Title: Polr2i, DNA-directed RNA polymerase II subunit RPB9, Mus musculus

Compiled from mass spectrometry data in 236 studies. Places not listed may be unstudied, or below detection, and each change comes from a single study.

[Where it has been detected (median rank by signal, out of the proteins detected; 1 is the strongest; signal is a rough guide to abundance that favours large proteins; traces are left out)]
fetal liver HSPCs — #690 of 3800 (1 study)
small cell lung cancer cells — #1200 of 5700 (1 study)
intestinal crypts — #1300 of 4100 (1 study)
mIMCD-3 cells — #1400 of 5100 (2 studies, 1000 to 1800)
orthotopic ovarian tumor — #640 of 930 (1 study)
ovary — #2000 of 7900 (1 study)
retinal progenitor cells — #1600 of 4700 (1 study)
bone marrow inflammatory monocytes — #1900 of 6700 (1 study)
GT1-7 cells — #1500 of 4200 (1 study)
femur — #2000 of 6200 (1 study)
preCFU-E bone marrow progenitors — #1700 of 4400 (1 study)
CD4+ T cells — #2000 of 6100 (5 studies, 1200 to 4400)
somites — #2200 of 7500 (1 study)
preMegE bone marrow progenitors — #1700 of 4200 (1 study)
posterior presomitic mesoderm — #2200 of 7400 (1 study)
pancreatic cancer cells — #2200 of 7100 (1 study)
thymus — #2300 of 7800 (3 studies, 1900 to 3600)
cerebellum — #2200 of 6600 (3 studies, 1800 to 2400)
Hoxb8 progenitor cells — #1900 of 4800 (1 study)
iKras PDAC cells — #2000 of 5100 (1 study)
intestine — #2400 of 7800 (2 studies, 2200 to 2700)
blood progenitor cells — #2500 of 8300 (1 study)
forearm bone — #2300 of 6400 (1 study)
anterior presomitic mesoderm — #2500 of 7500 (1 study)
dentate gyrus granule cell layer — #1700 of 3700 (1 study)
activated splenocytes — #2100 of 5000 (1 study)
peritoneal macrophages — #2500 of 6800 (1 study)
pelvis — #2300 of 6100 (1 study)
pluripotent stem cells — #2500 of 7000 (1 study)
embryonic cerebral cortex — #2400 of 6200 (2 studies, 2200 to 2600)
full-grown oocytes — #1400 of 2200 (1 study)
pancreatic epithelial cells — #2300 of 5400 (1 study)
E0771 cells — #2400 of 6000 (1 study)
CD8+ T cells — #2600 of 6700 (10 studies, middle half 2000 to 3100)
retina — #2100 of 4500 (3 studies, 1200 to 2400)
neuroblastoma tumor — #2900 of 8200 (2 studies, 2300 to 3500)
MII oocytes — #1500 of 2300 (1 study)
neural stem cells — #1900 of 3700 (2 studies, 1600 to 2300)
naive CD4+ T cells — #1800 of 3100 (1 study)
MutuDC cells — #2600 of 6400 (1 study)
mammary tumor cells — #1700 of 2700 (1 study)
testis — #3000 of 8400 (3 studies, 2600 to 3600)
activated B cells — #2900 of 7800 (2 studies, 2300 to 3500)
neocortex — #2400 of 5100 (1 study)
round spermatids — #2600 of 6100 (2 studies, 2300 to 2900)
skeletal muscle — #2900 of 7500 (2 studies, 2300 to 3500)
Pfa1 cells — #2100 of 4100 (1 study)
T cells — #2800 of 6800 (2 studies, 2100 to 3500)
spermatogonia — #2600 of 5900 (2 studies, 2100 to 3200)
embryonic stem cells — #2500 of 5300 (20 studies, middle half 2200 to 3000)
C2C12 myotubes — #2500 of 5300 (2 studies, 640 to 4400)
colon (Mus musculus with Citrobacter rodentium) — #2400 of 4700 (1 study)
kidney medullary cells — #2300 of 4200 (1 study)
muscle satellite cells — #1800 of 2700 (1 study)
BMA3.1A7 cells — #2600 of 5500 (1 study)
hematopoietic progenitor cells — #2800 of 6600 (1 study)
AML cells — #2600 of 5600 (1 study)
hepatoma cells — #3300 of 8600 (1 study)
spleen T cells — #2000 of 3300 (1 study)
liver-recruited macrophages — #2400 of 4600 (1 study)
bone marrow monocytes — #2300 of 4100 (1 study)
immortalized bone marrow-derived macrophages — #2500 of 5100 (3 studies, 1700 to 4000)
microglia — #2900 of 6700 (4 studies, 2200 to 4400)
oocytes — #2500 of 4800 (2 studies, 2300 to 2700)
brain endothelial cells — #2700 of 5500 (1 study)
spermatocytes — #3000 of 7000 (1 study)
primary myoblasts — #2600 of 5000 (2 studies, 2200 to 3000)
Ba/F3 cells — #2600 of 4900 (3 studies, 1600 to 3400)
intestinal epithelial cells — #3200 of 7300 (1 study)
hepatocytes — #2700 of 5300 (2 studies, 1700 to 3700)
embryonic fibroblasts — #3000 of 6500 (16 studies, middle half 2500 to 4200)
hypothalamus — #3200 of 7100 (3 studies, 3100 to 4100)
bone marrow pro/pre-B cells — #2500 of 4200 (1 study)
splenic red pulp macrophages — #3100 of 6400 (1 study)
astrocytes — #3200 of 6800 (2 studies, 2800 to 3700)
colon epithelial cells — #3300 of 6800 (3 studies, 2800 to 4900)
bone marrow neutrophils — #2300 of 3400 (1 study)
lung — #3400 of 7300 (6 studies, 1300 to 5600)
stomach — #3600 of 8000 (2 studies, 3500 to 3700)
spleen — #3700 of 8200 (6 studies, 2600 to 4800)
macrophages — #3000 of 5500 (2 studies)
Neuro-2a cells — #3500 of 7200 (2 studies, 2500 to 4600)
Hepa 1-6 cells — #3300 of 6100 (2 studies, 1900 to 4600)
nucleus accumbens — #3100 of 5400 (1 study)
colon — #3900 of 8800 (3 studies, 3400 to 4300)
glomerulus — #3600 of 7400 (2 studies, 3100 to 4100)
pancreatic islets — #3600 of 7200 (2 studies, 2800 to 4300)
muscle stem cells — #3200 of 5900 (2 studies, 2500 to 4000)
NIH-3T3 cells — #3300 of 5800 (2 studies, 3200 to 3300)
blastocyst — #3100 of 5100 (2 studies, 2200 to 3900)
IMG microglial cells — #3800 of 7700 (2 studies, 3200 to 4400)
marginal zone B cells — #3100 of 4900 (1 study)
splenic marginal zone B cells — #3100 of 4900 (1 study)
cortical neurons — #3300 of 5800 (2 studies, 2700 to 4000)
cerebral cortex — #3500 of 6300 (3 studies, 1700 to 4200)
B16-F10 cells — #3800 of 7400 (1 study)
kidney glomerulus — #4100 of 8800 (1 study)
colon epithelium (Mus musculus with Citrobacter rodentium) — #3500 of 6300 (1 study)
RAW264.7 cells — #3100 of 4900 (1 study)
cytotoxic T cells — #3700 of 6600 (5 studies, 3100 to 4600)
liver — #3700 of 6600 (13 studies, middle half 3100 to 4700)
brain — #3700 of 6900 (11 studies, middle half 3400 to 4900)
liver sinusoidal endothelial cells — #3700 of 6500 (1 study)
dentate gyrus — #3200 of 4700 (1 study)
lung tumor — #3400 of 5500 (1 study)
kidney — #4000 of 7400 (5 studies, 3200 to 4900)
AML12 cells — #3600 of 5800 (2 studies, 2000 to 5100)
BV-2 cells — #4000 of 7100 (2 studies)
bEnd.3 cells — #3500 of 5300 (2 studies, 3400 to 3600)
ML-1 cells — #4000 of 7000 (1 study)
calvarial osteoblasts — #3400 of 4800 (1 study)
spinal cord neural stem cells — #3600 of 5400 (1 study)
Th2 cells — #4200 of 7200 (2 studies)
fibroblasts — #4100 of 6400 (2 studies, 3100 to 5100)
hippocampus — #4400 of 7000 (4 studies, 3000 to 5100)
bone marrow-derived macrophages — #4200 of 6300 (6 studies, 1700 to 4900)
B cells — #4200 of 6000 (3 studies, 1700 to 4300)
cardiac outflow tract — #4300 of 6200 (1 study)
spinal cord stem cell cultures — #4800 of 7700 (1 study)
hippocampal neurons — #5000 of 8000 (1 study)
gonadal white adipocytes — #4900 of 7600 (1 study)

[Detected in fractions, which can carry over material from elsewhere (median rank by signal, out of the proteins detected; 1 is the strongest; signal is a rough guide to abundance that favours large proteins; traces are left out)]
embryonic stem cells, nucleus — #1300 of 6700 (1 study)
kidney, nuclear extract — #1900 of 7200 (1 study)
embryonic stem cells, chromatin — #2100 of 7900 (1 study)

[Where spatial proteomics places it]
nucleus, non-chromatin — E14TG2a cells

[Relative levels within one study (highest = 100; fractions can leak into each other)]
microglia 100, BV-2 cells 26
fractions of neural stem cells: nucleus 100, whole 21, cytosol 19
cerebellum 100, olfactory bulb 70, hippocampus 66, striatum 60, down to frontal cortex 47

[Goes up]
mouse embryonic fibroblasts and early iPSC colonies during reprogramming with Yamanaka factors | CYLD-deficient vs wild-type, day 3 of reprogramming | 1.7x (n=3)
mouse embryonic stem cell-derived gastruloids | 72 h vs 0 h | 1.7x (n=3)
hippocampus of adult mice | type 2 diabetes (DMSO vehicle) vs healthy control | 2.3x (n=4)
intestinal epithelial cells isolated from the colon of mice | wild-type Citrobacter rodentium infection vs uninfected | 1.3x (n=2)

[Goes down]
CD19+ B cells sorted from lymph nodes of adult C57BL/6 mice | LPS and IL-4 (24 h) vs naive | 3.3x (n=3)
cultured mouse cells with wild-type ZNG1 | Beng50 vs untreated, wild-type cells | quantified only in WT untreated (n=4)
cultured early preimplantation embryos of mice | untreated culture for 12 h vs 0 h | 3x (n=2)
mouse embryonic stem cells (E14TG2a) differentiated towards epiblast-like cells | 72 h of epiblast-like cell induction vs untreated | 1.6x (n=4)
immortalized bone-marrow-derived macrophages from mice | extracellular Kdo2-lipid A (1 ng/mL, 24 h) vs untreated | 2x (n=3)
kidney of C57BL/6J mice | 4 weeks vs 1 week of age | 1.5x (n=10)
primary hepatocytes isolated from liver of adult male C57BL/6NTac mice and 2D-cultured vs liver of adult male C57BL/6NTac mice | 24 h 2D culture of primary hepatocytes vs whole liver | 2.9x (n=8)

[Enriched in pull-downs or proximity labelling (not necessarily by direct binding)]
biotin-phenol proximity-labeled streptavidin pull-downs from AAV-infected primary mouse cortical neurons | APEX2-CDK3 proximity labeling vs control AAV | 7.2x (n=3)
ChIP pull-downs of crosslinked chromatin from mouse liver | TRF2 ChIP vs IgG ChIP | quantified only in TRF2 ChIP (n=4)
anti-pSer2-RNAPII immunoprecipitates from mouse embryonic fibroblasts vs anti-IgG control immunoprecipitates from mouse embryonic fibroblasts | pSer2-RNAPII pull-down vs IgG control | quantified only in pSer2-RNAPII IP (n=3)

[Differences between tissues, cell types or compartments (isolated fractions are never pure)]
Mus musculus | brain capillary fraction vs whole brain lysate | 2.1x higher (n=4)
Mus musculus | isolated brain endothelial cells vs full brain tissue | 1.7x higher (n=4)
Mus musculus | cerebellum vs frontal cortex | 1.9x higher (n=8)
Mus musculus nuclear extract | kidney vs liver, ZT4 | 2x higher (n=3)
mouse neural stem cells | nucleus vs whole cell input | 4.5x higher (n=4)
mouse neural stem cells | nucleus vs cytosol | 4.5x higher (n=4)

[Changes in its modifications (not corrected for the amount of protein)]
Y54 phosphotyrosine (P60898): mouse NMuMG mammary epithelial cells stably expressing the indicated construct | Fgfr2 lacking exon 18 vs full-length Fgfr2 | quantified only in Fgfr2-dE18 (n=3)